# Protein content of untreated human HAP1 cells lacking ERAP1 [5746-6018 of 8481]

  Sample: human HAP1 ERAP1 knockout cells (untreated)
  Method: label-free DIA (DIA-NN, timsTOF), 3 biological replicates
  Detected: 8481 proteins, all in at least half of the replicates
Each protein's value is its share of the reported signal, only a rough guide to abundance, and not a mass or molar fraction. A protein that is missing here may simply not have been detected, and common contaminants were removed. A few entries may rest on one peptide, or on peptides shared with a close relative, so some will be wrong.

COMM domain-containing protein 1 (COMMD1): 25 ppm; NEDD4-binding protein 2-like 2 (N4BP2L2): 25 ppm; Collagen alpha-1(XVIII) chain (COL18A1): 25 ppm; Ectonucleotide pyrophosphatase/phosphodiesterase family member 1 (ENPP1): 25 ppm; Cortactin-binding protein 2 (CTTNBP2): 25 ppm; Elongator complex protein 6 (ELP6): 25 ppm; HEAT repeat-containing protein 6 (HEATR6): 25 ppm; Inositol hexakisphosphate kinase 1 (IP6K1): 25 ppm; Methionyl-tRNA formyltransferase, mitochondrial (MTFMT): 25 ppm; PHD finger protein 19 (PHF19): 25 ppm; Prorelaxin H1 (RLN1): 25 ppm; Coiled-coil domain-containing protein 28B (CCDC28B): 25 ppm; UDP-N-acetylglucosamine transporter (SLC35A3): 25 ppm; Diphosphoinositol polyphosphate phosphohydrolase NUDT4B (NUDT4B): 25 ppm; Golgi-associated plant pathogenesis-related protein 1 (GLIPR2): 25 ppm; B-cell CLL/lymphoma 7 protein family member A (BCL7A): 25 ppm; Tectonic-3 (TCTN3): 25 ppm; Nucleolar protein 12 (NOL12): 25 ppm.
Serine/arginine-rich splicing factor 12 (SRSF12): 25 ppm; Syntaxin-16 (STX16): 25 ppm; Large ribosomal subunit protein mL64 (GADD45GIP1): 25 ppm; C-Maf-inducing protein (CMIP): 25 ppm; Dehydrogenase/reductase SDR family member 13 (DHRS13): 25 ppm; SAM and SH3 domain-containing protein 1 (SASH1): 25 ppm; Centrosomal protein of 44 kDa (CEP44): 25 ppm; Splicing factor ESS-2 homolog (ESS2): 25 ppm; UDP-galactose translocator (SLC35A2): 25 ppm; Secernin-3 (SCRN3): 25 ppm; Protein odr-4 homolog (ODR4): 25 ppm; Mediator of RNA polymerase II transcription subunit 13 (MED13): 24 ppm; Mediator of RNA polymerase II transcription subunit 28 (MED28): 24 ppm; Protein RUFY3 (RUFY3): 24 ppm; Transmembrane protein 50A (TMEM50A): 24 ppm; Trimethyllysine dioxygenase, mitochondrial (TMLHE): 24 ppm; CD109 antigen (CD109): 24 ppm; tRNA (guanosine(18)-2'-O)-methyltransferase TARBP1 (TARBP1): 24 ppm.
RILP-like protein 1 (RILPL1): 24 ppm; Enhancer of filamentation 1 (NEDD9): 24 ppm; Ras-related protein R-Ras (RRAS): 24 ppm; Selenocysteine insertion sequence-binding protein 2 (SECISBP2): 24 ppm; Syndecan-2 (SDC2): 24 ppm; Zinc finger protein 800 (ZNF800): 24 ppm; F-BAR domain only protein 2 (FCHO2): 24 ppm; Protein-lysine N-methyltransferase SMYD4 (SMYD4): 24 ppm; Zinc finger protein 627 (ZNF627): 24 ppm; Ligand of Numb protein X 2 (LNX2): 24 ppm; Peptidyl-prolyl cis-trans isomerase FKBP7 (FKBP7): 24 ppm; Guanylate-binding protein 4 (GBP4): 24 ppm, seen in 2 of 3; Transmembrane protein 115 (TMEM115): 24 ppm; Deoxyribonuclease TATDN3 (TATDN3): 24 ppm; Phosphatidylinositide phosphatase SAC2 (INPP5F): 24 ppm; CAAX prenyl protease 2 (RCE1): 24 ppm; Acyl-CoA dehydrogenase family member 10 (ACAD10): 24 ppm; Mitogen-activated protein kinase 7 (MAPK7): 24 ppm.
Bcl-2 homologous antagonist/killer (BAK1): 24 ppm; RWD domain-containing protein 1 (RWDD1): 24 ppm; Eukaryotic translation initiation factor 2-alpha kinase 1 (EIF2AK1): 24 ppm; Nicotinamide/nicotinic acid mononucleotide adenylyltransferase 1 (NMNAT1): 24 ppm; Frizzled-2 (FZD2): 24 ppm; Insulin receptor (INSR): 24 ppm; Rho guanine nucleotide exchange factor 40 (ARHGEF40): 24 ppm; Coiled-coil-helix-coiled-coil-helix domain-containing protein 10, mitochondrial (CHCHD10): 24 ppm; Transcription initiation factor TFIID subunit 8 (TAF8): 24 ppm; Tetratricopeptide repeat protein 39C (TTC39C): 24 ppm; Adenosine 3'-phospho 5'-phosphosulfate transporter 2 (SLC35B3): 24 ppm; DNA topoisomerase 3-beta-1 (TOP3B): 24 ppm; Zinc finger protein 107 (ZNF107): 24 ppm; Bromodomain and WD repeat-containing protein 1 (BRWD1): 24 ppm; GATOR2 complex protein WDR24 (WDR24): 24 ppm; NADPH-dependent 3-demethoxyubiquinone 3-hydroxylase, mitochondrial (COQ7): 24 ppm; MAP kinase-interacting serine/threonine-protein kinase 1 (MKNK1): 24 ppm; HAUS augmin-like complex subunit 2 (HAUS2): 24 ppm.
Cx9C motif-containing protein 4 (CMC4): 24 ppm; Hypermethylated in cancer 2 protein (HIC2): 24 ppm; Endothelial PAS domain-containing protein 1 (EPAS1): 24 ppm; SWI/SNF-related matrix-associated actin-dependent regulator of chromatin subfamily A member 2 (SMARCA2): 24 ppm; Neurobeachin-like protein 1 (NBEAL1): 24 ppm; Protein FRA10AC1 (FRA10AC1): 24 ppm; GRB2-associated-binding protein 1 (GAB1): 24 ppm; TAF6-like RNA polymerase II p300/CBP-associated factor-associated factor 65 kDa subunit 6L (TAF6L): 24 ppm; Nuclear receptor-binding factor 2 (NRBF2): 24 ppm; Ras association domain-containing protein 7 (RASSF7): 24 ppm; ADP-ribosylation factor-like protein 6 (ARL6): 24 ppm; Centrosome-associated protein CEP250 (CEP250): 24 ppm; DNA-binding protein REPIN1 (REPIN1): 24 ppm; Protein FAM177A1 (FAM177A1): 24 ppm; Ragulator complex protein LAMTOR5 (LAMTOR5): 24 ppm; Nuclear receptor coactivator 2 (NCOA2): 24 ppm; Threonine--tRNA ligase 2, cytoplasmic (TARS3): 24 ppm; CKLF-like MARVEL transmembrane domain-containing protein 3 (CMTM3): 24 ppm.
Platelet-derived growth factor receptor alpha (PDGFRA): 24 ppm; Zinc finger protein Rlf (RLF): 24 ppm; Mitochondrial assembly of ribosomal large subunit protein 1 (MALSU1): 24 ppm; Endonuclease domain-containing 1 protein (ENDOD1): 24 ppm; Intraflagellar transport protein 25 homolog (IFT25): 24 ppm; E3 ubiquitin-protein ligase TRIM58 (TRIM58): 24 ppm; Myc proto-oncogene protein (MYC): 24 ppm; Protein lifeguard 3 (TMBIM1): 24 ppm; AFG2-interacting ribosome maturation factor (AIRIM): 24 ppm; Histone deacetylase 7 (HDAC7): 24 ppm; Non-receptor tyrosine-protein kinase TYK2 (TYK2): 24 ppm; Exostosin-2 (EXT2): 24 ppm; Rho guanine nucleotide exchange factor 10 (ARHGEF10): 24 ppm; Liprin-alpha-2 (PPFIA2): 24 ppm; RPA-related protein RADX (RADX): 24 ppm; Kelch-like protein 36 (KLHL36): 24 ppm; Transcription initiation factor TFIID subunit 3 (TAF3): 24 ppm; Serine/threonine-protein kinase B-raf (BRAF): 24 ppm.
DNA polymerase epsilon subunit 4 (POLE4): 24 ppm; Elongator complex protein 4 (ELP4): 24 ppm; Protein YIF1B (YIF1B): 24 ppm; G protein pathway suppressor 2 (GPS2): 24 ppm; Doublesex- and mab-3-related transcription factor A2 (DMRTA2): 24 ppm, seen in 2 of 3; Metalloreductase STEAP3 (STEAP3): 24 ppm; ORM1-like protein 3 (ORMDL3): 24 ppm; Neuferricin (CYB5D2): 24 ppm; Mothers against decapentaplegic homolog 5 (SMAD5): 24 ppm; Kelch-like protein 7 (KLHL7): 24 ppm; Lysophospholipid acyltransferase 5 (LPCAT3): 24 ppm; Cingulin (CGN): 24 ppm; Protein salvador homolog 1 (SAV1): 24 ppm; Uncharacterized protein KIAA1671 (KIAA1671): 24 ppm; Pleckstrin homology domain-containing family F member 1 (PLEKHF1): 24 ppm; Serine/threonine-protein kinase D1 (PRKD1): 24 ppm; Syntaxin-10 (STX10): 24 ppm; Triple functional domain protein (TRIO): 24 ppm.
Sialate O-acetylesterase (SIAE): 24 ppm; Intracellular hyaluronan-binding protein 4 (HABP4): 24 ppm; Neuronal-specific septin-3 (SEPTIN3): 24 ppm; Lysosomal phospholipase A and acyltransferase (PLA2G15): 24 ppm; Dysbindin (DTNBP1): 24 ppm; Bcl2-associated agonist of cell death (BAD): 24 ppm; Liprin-beta-2 (PPFIBP2): 24 ppm; Protein MIS12 homolog (MIS12): 24 ppm; Dehydrogenase/reductase SDR family member 7B (DHRS7B): 24 ppm; Adenylate cyclase type 9 (ADCY9): 24 ppm; Cyclin-T2 (CCNT2): 24 ppm; Zinc finger protein 639 (ZNF639): 24 ppm; Uncharacterized protein FAM241A (FAM241A): 24 ppm; Ras-related protein Rab-2B (RAB2B): 24 ppm; Dedicator of cytokinesis protein 11 (DOCK11): 24 ppm; Inhibitor of nuclear factor kappa-B kinase subunit beta (IKBKB): 24 ppm; ELL-associated factor 1 (EAF1): 24 ppm; Tubulin epsilon and delta complex protein 1 (TEDC1): 24 ppm.
Mucosa-associated lymphoid tissue lymphoma translocation protein 1 (MALT1): 24 ppm; Brefeldin A-inhibited guanine nucleotide-exchange protein 3 (ARFGEF3): 23 ppm; Peroxisome biogenesis factor 10 (PEX10): 23 ppm; Voltage-dependent L-type calcium channel subunit beta-2 (CACNB2): 23 ppm; Protein ABHD15 (ABHD15): 23 ppm; Ran guanine nucleotide release factor (RANGRF): 23 ppm; Sulfite oxidase, mitochondrial (SUOX): 23 ppm; Lysine-specific demethylase 5B (KDM5B): 23 ppm; Rho GTPase-activating protein 45 (ARHGAP45): 23 ppm; NAD-dependent protein deacetylase sirtuin-2 (SIRT2): 23 ppm; DnaJ homolog subfamily C member 16 (DNAJC16): 23 ppm; Intraflagellar transport protein 81 homolog (IFT81): 23 ppm; DNA repair endonuclease XPF (ERCC4): 23 ppm; ATPase MORC2 (MORC2): 23 ppm; Transmembrane protein 120A (TMEM120A): 23 ppm; BLOC-1-related complex subunit 6 (BORCS6): 23 ppm; 3-hydroxyanthranilate 3,4-dioxygenase (HAAO): 23 ppm; Cytosolic arginine sensor for mTORC1 subunit 2 (CASTOR2): 23 ppm.
Low-density lipoprotein receptor (LDLR): 23 ppm; THO complex subunit 7 (THOC7): 23 ppm; Transmembrane protein 132A (TMEM132A): 23 ppm; DIS3-like exonuclease 1 (DIS3L): 23 ppm; Lactadherin (MFGE8): 23 ppm; Centrosome-associated protein 350 (CEP350): 23 ppm; NEDD4-binding protein 2 (N4BP2): 23 ppm; Disco-interacting protein 2 homolog C (DIP2C): 23 ppm; Transmembrane protein 62 (TMEM62): 23 ppm; Protein CASC3 (CASC3): 23 ppm; Teneurin-3 (TENM3): 23 ppm; Disheveled-associated activator of morphogenesis 1 (DAAM1): 23 ppm; SPRY domain-containing protein 7 (SPRYD7): 23 ppm; Calcium/calmodulin-dependent protein kinase kinase 2 (CAMKK2): 23 ppm; E3 ubiquitin-protein ligase RNF31 (RNF31): 23 ppm; Myocardin-related transcription factor A (MRTFA): 23 ppm; Protein-lysine N-methyltransferase EEF2KMT (EEF2KMT): 23 ppm; Serine/threonine-protein kinase 10 (STK10): 23 ppm.
Nuclear prelamin A recognition factor (NARF): 23 ppm; Fucose-1-phosphate guanylyltransferase (FPGT): 23 ppm; Vang-like protein 2 (VANGL2): 23 ppm; Cytochrome c oxidase assembly protein COX16 homolog, mitochondrial (COX16): 23 ppm; Filamin-binding LIM protein 1 (FBLIM1): 23 ppm; Lysine-specific demethylase 6A (KDM6A): 23 ppm; Protein DOP1B (DOP1B): 23 ppm; Natural cytotoxicity triggering receptor 3 ligand 1 (NCR3LG1): 23 ppm; WD repeat domain-containing protein 83 (WDR83): 23 ppm; E3 ubiquitin-protein ligase E3D (UBE3D): 23 ppm; Protein Niban 1 (NIBAN1): 23 ppm; Major facilitator superfamily domain-containing protein 3 (MFSD3): 23 ppm; G-protein-signaling modulator 1 (GPSM1): 23 ppm; Zinc finger and BTB domain-containing protein 40 (ZBTB40): 23 ppm; Retinoic acid receptor RXR-alpha (RXRA): 23 ppm; WD repeat-containing protein 47 (WDR47): 23 ppm; Myb/SANT-like DNA-binding domain-containing protein 2 (MSANTD2): 23 ppm; Peroxisomal trans-2-enoyl-CoA reductase (PECR): 23 ppm.
Mitochondrial import inner membrane translocase subunit Tim17-A (TIMM17A): 23 ppm; Spatacsin (SPG11): 23 ppm; Nuclear receptor coactivator 3 (NCOA3): 23 ppm; 1-acyl-sn-glycerol-3-phosphate acyltransferase gamma (AGPAT3): 23 ppm; Zinc finger BED domain-containing protein 4 (ZBED4): 23 ppm; SWI/SNF-related matrix-associated actin-dependent regulator of chromatin subfamily E member 1-related (HMG20B): 23 ppm; Protein FAM110A (FAM110A): 23 ppm; Lethal(3)malignant brain tumor-like protein 2 (L3MBTL2): 23 ppm; Biogenesis of lysosome-related organelles complex 1 subunit 2 (BLOC1S2): 23 ppm; Coiled-coil domain-containing protein 93 (CCDC93): 23 ppm; Adhesion G protein-coupled receptor L1 (ADGRL1): 23 ppm; Sentrin-specific protease 6 (SENP6): 23 ppm; Autophagy-related protein 13 (ATG13): 23 ppm; tRNA-splicing endonuclease subunit Sen2 (TSEN2): 23 ppm; Desmocollin-2 (DSC2): 23 ppm; Protein EFR3 homolog A (EFR3A): 23 ppm; Large neutral amino acids transporter small subunit 4 (SLC43A2): 23 ppm; Non-lysosomal glucosylceramidase (GBA2): 23 ppm.
Cotranscriptional regulator ARB2A (ARB2A): 23 ppm; Vacuolar fusion protein MON1 homolog A (MON1A): 23 ppm; Synaptosomal-associated protein 47 (SNAP47): 23 ppm; Pre-mRNA-splicing factor SYF2 (SYF2): 23 ppm; Plasma membrane ascorbate-dependent reductase CYBRD1 (CYBRD1): 23 ppm; Pleckstrin homology domain-containing family O member 2 (PLEKHO2): 23 ppm; DDB1- and CUL4-associated factor 15 (DCAF15): 23 ppm; Small ribosomal subunit protein bS21m (MRPS21): 23 ppm; Dedicator of cytokinesis protein 5 (DOCK5): 23 ppm; Pleckstrin homology-like domain family B member 1 (PHLDB1): 23 ppm; Bridging integrator 3 (BIN3): 23 ppm; LIM domain-containing protein 2 (LIMD2): 23 ppm; Protein CIP2A (CIP2A): 23 ppm; Succinate dehydrogenase assembly factor 3, mitochondrial (SDHAF3): 23 ppm; Nuclear factor of activated T-cells 5 (NFAT5): 23 ppm; Protein WWC2 (WWC2): 23 ppm; Ubiquitin-like protein ISG15 (ISG15): 23 ppm; Transmembrane protein 256 (TMEM256): 23 ppm.
Torsin-1B (TOR1B): 23 ppm; Protein tweety homolog 3 (TTYH3): 23 ppm; Transcription elongation factor A protein-like 1 (TCEAL1): 23 ppm; Centrosomal protein POC5 (POC5): 23 ppm; Protein DENND6A (DENND6A): 23 ppm; RAB7A-interacting MON1-CCZ1 complex subunit 1 (RIMOC1): 23 ppm; Small ribosomal subunit protein mS38 (AURKAIP1): 23 ppm; BAG family molecular chaperone regulator 3 (BAG3): 23 ppm; LETM1 domain-containing protein 1 (LETMD1): 23 ppm; F-box only protein 21 (FBXO21): 23 ppm; Protein KHNYN (KHNYN): 23 ppm; Alpha-(1,6)-fucosyltransferase (FUT8): 23 ppm; Heat shock factor-binding protein 1 (HSBP1): 23 ppm; Chondroitin sulfate synthase 2 (CHPF): 23 ppm; Cyclin-L1 (CCNL1): 23 ppm; Brain mitochondrial carrier protein 1 (SLC25A14): 23 ppm; Protein lin-54 homolog (LIN54): 23 ppm; Palmitoyltransferase ZDHHC5 (ZDHHC5): 23 ppm.
Myotubularin (MTM1): 23 ppm; Melanoma-associated antigen D4 (MAGED4): 23 ppm; Ubiquitin carboxyl-terminal hydrolase 37 (USP37): 23 ppm; F-box/WD repeat-containing protein 8 (FBXW8): 23 ppm; UMP-CMP kinase 2, mitochondrial (CMPK2): 23 ppm; Rhomboid domain-containing protein 2 (RHBDD2): 23 ppm; PTB domain-containing engulfment adapter protein 1 (GULP1): 23 ppm; Transcription factor SOX-5 (SOX5): 23 ppm; Collagen alpha-1(II) chain (COL2A1): 23 ppm; Beta-synuclein (SNCB): 23 ppm; Chromatin-remodeling ATPase INO80 (INO80): 23 ppm; Refilin-B (RFLNB): 23 ppm; TBC1 domain family member 22A (TBC1D22A): 23 ppm; Mediator of RNA polymerase II transcription subunit 10 (MED10): 22 ppm; Haloacid dehalogenase-like hydrolase domain-containing protein 3 (HDHD3): 22 ppm; Kelch repeat and BTB domain-containing protein 8 (KBTBD8): 22 ppm; C1GALT1-specific chaperone 1 (C1GALT1C1): 22 ppm; Phospholipase D2 (PLD2): 22 ppm.
Zinc finger protein 629 (ZNF629): 22 ppm; GRB2-associated-binding protein 2 (GAB2): 22 ppm; Peroxisomal membrane protein PEX16 (PEX16): 22 ppm.